Pla2g7 Platelet-activating factor acetylhydrolase in Mus musculus

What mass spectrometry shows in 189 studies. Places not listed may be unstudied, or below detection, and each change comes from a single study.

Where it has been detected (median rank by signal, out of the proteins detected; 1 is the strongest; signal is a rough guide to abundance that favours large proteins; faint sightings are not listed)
  mast cells: rank 110 of 6600 (1 study)
  peritoneal mast cells: rank 110 of 4700 (1 study)
  cerebrospinal fluid: rank 91 of 900 (8 studies, middle half 69 to 120)
  bloodstream-form parasites (Trypanosoma brucei brucei with Mus musculus): rank 280 of 5300 (1 study)
  ascites: rank 160 of 1500 (2 studies)
  synovial fluid: rank 300 of 2000 (1 study)
  blood myeloid cells: rank 560 of 6000 (1 study)
  blood serum: rank 160 of 430 (6 studies, 120 to 380)
  saliva: rank 390 of 2700 (1 study)
  bronchoalveolar lavage fluid: rank 310 of 1300 (2 studies, 220 to 400)
  cortical cultures: rank 590 of 4200 (1 study)
  blood plasma: rank 200 of 470 (14 studies, middle half 170 to 240)
  urine: rank 240 of 610 (4 studies, 200 to 340)
  blood plasma (Mus musculus with Candida albicans): rank 220 of 450 (1 study)
  astrocytes: rank 910 of 6800 (2 studies, 350 to 1500)
  cortico-hippocampal neurons: rank 770 of 3800 (1 study)
  cortical cultures (Mus musculus with Human alphaherpesvirus 1): rank 830 of 4100 (1 study)
  lens: rank 920 of 3100 (2 studies, 900 to 940)
  cortex: rank 1500 of 6700 (1 study)
  quadriceps muscle: rank 1200 of 3100 (1 study)
  posterior presomitic mesoderm: rank 1900 of 7800 (1 study)
  monocytic MDSCs: rank 1100 of 1900 (1 study)
  midbrain: rank 1700 of 5100 (1 study)
  bone marrow-derived dendritic cells (Mus musculus with Murine coronavirus): rank 1300 of 2600 (1 study)
  thalamus: rank 2500 of 8800 (1 study)
  anterior presomitic mesoderm: rank 2300 of 7800 (1 study)
  forebrain: rank 2300 of 7600 (1 study)
  sperm: rank 1800 of 4200 (3 studies, 560 to 2600)
  hippocampal neurons: rank 2400 of 7300 (2 studies, 1400 to 3500)
  corpus callosum: rank 2000 of 5100 (2 studies, 720 to 3300)
  bone marrow-derived macrophages (Mus musculus with Mycobacterium avium): rank 1300 of 2100 (1 study)
  dorsal root ganglion: rank 2600 of 7900 (3 studies, 2600 to 4000)
  mixed forebrain culture: rank 1700 of 3300 (1 study)
  cerebellum: rank 2300 of 5700 (6 studies, 1300 to 3400)
  lens fiber cells: rank 1500 of 2300 (1 study)
  peritoneal exudate cells: rank 2100 of 4700 (1 study)
  spinal cord macrophages: rank 2800 of 8400 (1 study)
  kidney abscess (Mus musculus with Staphylococcus aureus): rank 1500 of 2100 (1 study)
  bone marrow-derived dendritic cells: rank 1700 of 2900 (2 studies, 1600 to 1900)
  somites: rank 2900 of 7800 (1 study)
  gastrocnemius muscle: rank 2000 of 3400 (2 studies, 1400 to 2600)
  preosteoclasts: rank 2600 of 5600 (1 study)
  brain: rank 2800 of 6800 (18 studies, middle half 2700 to 3400)
  bone marrow neutrophils: rank 2300 of 4200 (1 study)
  cerebral cortex: rank 3000 of 6800 (5 studies, 2800 to 4700)
  striatum: rank 3300 of 7800 (3 studies, 2200 to 4800)
  peritoneal macrophages: rank 3200 of 6800 (1 study)
  ML-1 cells: rank 3300 of 7100 (1 study)
  brain endothelial cells: rank 3100 of 5800 (2 studies, 2300 to 4000)
  cultured microglia: rank 3500 of 7000 (1 study)
  brown adipose tissue: rank 3400 of 6300 (2 studies, 2900 to 3900)
  sciatic nerve: rank 3600 of 7000 (3 studies, 2800 to 4100)
  bone marrow-derived macrophages: rank 3100 of 5100 (7 studies, 1000 to 4200)
  femur: rank 3500 of 6200 (1 study)
  microglia: rank 3600 of 6100 (6 studies, 690 to 6500)
  heart left ventricle: rank 3300 of 5100 (1 study)
  jejunum: rank 4100 of 7600 (2 studies, 2900 to 5200)
  hippocampus: rank 3600 of 5900 (16 studies, middle half 3000 to 4000)
  subcutaneous white adipose tissue: rank 3900 of 7100 (2 studies, 3700 to 4100)
  splenic red pulp macrophages: rank 3700 of 6400 (1 study)
  spleen: rank 4200 of 8300 (1 study)
  J774A.1 cells: rank 3800 of 5900 (1 study)
  gonadal adipose tissue: rank 3900 of 6400 (1 study)
  hypothalamus: rank 4100 of 6700 (4 studies, 3300 to 4600)
  colon: rank 4400 of 7500 (1 study)
  lung: rank 3900 of 5800 (3 studies, 2100 to 5600)
  liver: rank 4100 of 6200 (7 studies, 2000 to 5700)
  prefrontal cortex: rank 4200 of 6400 (1 study)
  gonadal white adipocytes: rank 4600 of 7600 (1 study)
  hippocampal graft (Homo sapiens with Mus musculus): rank 4700 of 7600 (1 study)
  bone marrow: rank 4800 of 7600 (2 studies, 4300 to 5300)
  cortical astrocytes: rank 4400 of 6500 (1 study)
  visceral adipose tissue: rank 5200 of 8700 (1 study)
  adipose tissue: rank 4500 of 6500 (1 study)
  BV-2 cells: rank 5100 of 8100 (1 study)
  subcutaneous adipose tissue: rank 5500 of 8700 (1 study)
  kidney: rank 6300 of 11000 (1 study)

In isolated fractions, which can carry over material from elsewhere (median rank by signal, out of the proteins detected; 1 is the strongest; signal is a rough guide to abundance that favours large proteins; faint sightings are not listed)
  astrocytes, culture medium: rank 78 of 3400 (1 study)
  cortical cultures, culture medium: rank 78 of 2500 (1 study)
  bone marrow-derived macrophages, extracellular vesicles: rank 50 of 830 (1 study)
  8661 pancreatic cancer cells, culture medium: rank 130 of 2600 (1 study)
  mast cell intracellular traps, secretome: rank 57 of 440 (1 study)
  9091 pancreatic cancer cells, culture medium: rank 150 of 2700 (1 study)
  cerebrospinal fluid, depleted of abundant proteins: rank 43 of 220 (1 study)
  SCLC cells, extracellular vesicles: rank 170 of 2300 (1 study)
  blood serum, HDL: rank 91 of 610 (1 study)
  mast cells, secretome: rank 76 of 340 (1 study)
  pancreatic cancer cell lines, culture medium: rank 140 of 650 (1 study)
  blood serum, depleted of abundant proteins: rank 190 of 780 (3 studies, 140 to 670)
  reprogrammed hepatocytes, culture medium: rank 310 of 1700 (1 study)
  bone marrow-derived dendritic cells, phagosomes: rank 370 of 2300 (1 study)
  cortical cultures, culture medium (Mus musculus with Human alphaherpesvirus 1): rank 490 of 2600 (1 study)
  pancreatic cancer cells, culture medium: rank 530 of 2800 (1 study)
  brain and spinal cord, myelin: rank 680 of 4400 (1 study)
  gonadal white adipocytes, culture medium: rank 1200 of 6900 (1 study)

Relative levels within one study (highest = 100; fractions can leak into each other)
  brain 100, liver 37, kidney 24
  cerebellum 100, hippocampus 56, cerebral cortex 49
  brain 100, liver 46, kidney 34
  brain 100, skeletal muscle 45, gonadal adipose tissue 44, subcutaneous white adipose tissue 44, down to heart 19
  dorsal spinal cord 100, dorsal root ganglion 34, sciatic nerve 30, paw skin 15
  fractions of 4T1 cells: 2800 g pellet 100, small extracellular vesicles 56, large extracellular vesicles 51, motile vesicles 34, down to blebbisomes 10

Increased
  low-quality vs standard-quality feeder layer, medium at 16 h [conditioned medium of lethally irradiated mouse 3T3-J2 fibroblast feeder cells]: quantified only in LQ 16 h (n=3)
  Candida albicans infection vs naive, in wild-type mice [blood plasma of C57BL/6J wild-type mice]: 4.2-fold (n=6)
  yeast infection (72 h) vs naive, in wild-type mice [blood plasma of 8-week-old C57BL/6J wild-type mice]: 4.2-fold (n=6)
  5 days after Trypanosoma brucei brucei infection vs before infection, in haptoglobin-knockout mice [blood plasma of haptoglobin-knockout mice]: 3.6-fold (n=4)
  12 days after Trypanosoma brucei brucei infection vs before infection, in control Black mice [blood plasma of C57BL/6 (Black) mice]: 5.4-fold (n=3)
  12 days after Trypanosoma brucei brucei infection vs before infection, in haptoglobin-knockout mice [blood plasma of haptoglobin-knockout mice]: 3.8-fold (n=3)
  malaria-associated ARDS at 7 days post-infection vs uninfected control [serum of adult male DBA/2 mice]: 4.4-fold (n=4)
  malaria-associated ARDS at 9 days post-infection vs uninfected control [serum of adult male DBA/2 mice]: 6.8-fold (n=4)
  malaria-associated ARDS at 7 days post-infection vs uninfected control [DTT/ACN-treated serum of adult male DBA/2 mice]: 34-fold (n=4)
  malaria-associated ARDS at 9 days post-infection vs uninfected control [DTT/ACN-treated serum of adult male DBA/2 mice]: 24-fold (n=4); this study has 2 more such comparisons
  LPS (48 h) vs untreated, wild type [bone marrow-derived macrophages from mice]: 7-fold (n=3)
  M1 polarisation vs M0, wild-type macrophages [conditioned medium (secretome) of cultured wild-type mouse bone marrow-derived macrophages]: quantified only in WT M1 (n=4)
  LPS plus dexamethasone vs LPS alone (24 h) [bone marrow-derived macrophages differentiated in vitro with M-CSF from C57BL/6J mice]: 2.8-fold (n=4)
  Candida albicans infection (5 days) vs PBS injection [flow-sorted bone marrow neutrophils of adult mice]: 3.5-fold (n=3)
  LPS (48 h) vs unchallenged, wild type mice [bronchoalveolar lavage fluid of mice]: 6.1-fold
  LPS (48 h) vs unchallenged, mannose receptor knockout mice [bronchoalveolar lavage fluid of mice]: 8.2-fold
  high-fat diet vs normal chow diet [interscapular brown adipose tissue of mice]: 1.5-fold (n=4)
  A30P alpha-synuclein transgenic vs wild type, at 18 months of age [cerebrospinal fluid of mice]: 2.3-fold (n=6)
  18 months vs 3 months of age, A30P transgenic [cerebrospinal fluid of mice]: 2-fold (n=6)
  pexidartinib (PLX3397) microglia depletion vs untreated control [cerebrospinal fluid of 3-month-old C57BL/6J mice]: 1.6-fold (n=9)
  adenine-induced chronic kidney disease vs control diet, both vehicle-treated [tibial cortical bone of adult male C57BL/6JCrl mice with bone marrow removed]: 1.6-fold (n=5)
  Dmxl1 and Dmxl2 double knockout vs control sgRNA [conditioned Opti-MEM medium (secretome) of doxycycline-induced Cas9 mouse embryonic fibroblasts]: quantified only in Dmxl1/2 DKO (n=5)
  ischemia-reperfusion injury vs sham, both on methionine-deprived diet [kidney of male mice]: 1.9-fold (n=3)
  postnatal day 1 vs embryonic day 15.5, wild type [whole lenses of postnatal day 1 C57BL/6J mice vs whole lenses of embryonic day 15.5 C57BL/6J mice]: 1.3-fold (n=3)
  CDAHFD vs regular chow [liver of mice]: 1.9-fold (n=6)
  Ba-EVs (periodontitis model) vs control EVs [extracellular vesicles from mouse macrophage cultures]: 2.4-fold (n=3)
  DNP stimulation vs unstimulated [secreted proteins from cultured mouse mast cells]: 12-fold (n=3)
  monocytic MDSC vs TAM [purified monocytic myeloid-derived suppressor cells differentiated ex vivo from bone marrow of C57BL/6 mice vs ex vivo differentiated bone marrow-derived myeloid cells of C57BL/6 mice cultured in B16F0-MCSF conditioned medium]: 4.2-fold (n=3)
  cerulein-induced acute pancreatitis vs sham [pancreas of mice]: 1.9-fold (n=6)
  Pkp2 conditional knockout vs control [right ventricle of mice]: 1.7-fold (n=5)
  zygotene vs leptotene spermatocytes [sorted male germ cells from mouse testis]: quantified only in Zygotene (n=3)
  4 weeks vs 1 week of age [spleen of C57BL/6J mice]: 1.6-fold (n=10)

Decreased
  trametinib plus nintedanib (3 days) vs untreated [secreted proteins in concentrated culture supernatant of mouse 9091 pancreatic cancer cells]: 5-fold (n=3)
  trametinib plus nintedanib (7 days) vs untreated [secreted proteins in concentrated culture supernatant of mouse 9091 pancreatic cancer cells]: 7.4-fold (n=3)
  methyl beta-cyclodextrin (24 h) vs vehicle [membrane fraction of bone marrow cells from INR leukemic mice cultured ex vivo]: 1.6-fold (n=3)
  COX10 knockout vs wild type [gastrocnemius muscle of adult male mice]: 6.4-fold (n=3)
  postnatal day 30 vs postnatal day 1, wild type [whole lenses of postnatal day 30 C57BL/6J mice vs whole lenses of postnatal day 1 C57BL/6J mice]: 1.6-fold (n=3)
  hepatocyte Tsc1 knockout vs wild type [livers of adult female mice after 24 h fasting]: 1.3-fold (n=4)
  hepatocyte Tsc1 knockout with RagA GTP vs wild type [livers of adult female mice after 24 h fasting]: 1.3-fold (n=4)
  Ndufs4 knockout vs non-targeting control [allograft tumors of mouse melanoma cells grown in C57BL/6 mice]: 1.4-fold (n=4)
  BB94 vs DMSO [conditioned medium of cultured pancreatic cancer cells derived from KPCP mouse tumors]: 1.9-fold (n=3)
  cligosiban vs vehicle gel, both with imiquimod [back skin of adult mice]: 1.7-fold (n=6)
  anti-IL-17RA antibody vs vehicle gel, both with imiquimod [back skin of adult mice]: 1.6-fold (n=6)
  early pachytene vs zygotene spermatocytes [sorted male germ cells from mouse testis]: 2.2-fold (n=3)
  proximal tubule megalin deletion vs Cre-negative control, before cardiac arrest and CPR [24 h urine collections from adult LRP2(fl/fl);apoE-Cre mice]: 2.5-fold (n=2)

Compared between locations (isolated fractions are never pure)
  MoVes vs large EVs [extracellular vesicles from mouse 4T1 breast cancer cells]: 1.8-fold lower (n=3)
  dorsal spinal cord vs dorsal root ganglia [Mus musculus]: 2.9-fold higher (n=6)
  kidney vs brain [Mus musculus]: 4.2-fold lower (n=2)
  kidney vs brain [Mus musculus]: 3-fold lower (n=2)
  liver vs brain [Mus musculus]: 2.7-fold lower (n=2)
  liver vs brain [Mus musculus]: 2.2-fold lower (n=2)
  sorted mast cells vs total peritoneal exudate cells [Mus musculus]: 47-fold higher (n=6)
  somites vs anterior PSM at timepoint 2 [Mus musculus]: 1.7-fold lower (n=4)

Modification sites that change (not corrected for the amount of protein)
  T425 O-GalNAc glycosylation (Q60963): Galnt3 knockout vs wild type [submandibular gland of six-month-old female mice]: 2.3-fold lower (n=2)
  T425 O-GalNAc glycosylation (Q60963): Galnt3 knockout vs wild type [submandibular gland of six-month-old male mice]: 2.3-fold lower (n=2)